Uncharacterized protein (A0A286ZLN6) in Sus scrofa

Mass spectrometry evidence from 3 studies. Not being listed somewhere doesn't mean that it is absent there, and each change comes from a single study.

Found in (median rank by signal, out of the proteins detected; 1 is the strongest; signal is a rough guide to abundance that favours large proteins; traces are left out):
• ileal contents [rank 68 of 270 (1 study)]
• cerebrospinal fluid [rank 420 of 740 (1 study)]
• pituitary gland [rank 1600 of 6400 (1 study)]